# Plasmodium falciparum SufC (Iron-sulfur cluster assembly protein SufC)

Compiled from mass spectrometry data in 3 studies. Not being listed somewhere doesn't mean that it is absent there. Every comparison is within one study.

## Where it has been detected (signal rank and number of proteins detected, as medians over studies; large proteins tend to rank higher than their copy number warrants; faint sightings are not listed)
- asexual blood stage (Plasmodium falciparum with Homo sapiens)  rank 2800 of 5900 (1 study)
- cultured cells  rank 2300 of 3500 (1 study)
- gametocytes  rank 2900 of 4700 (1 study)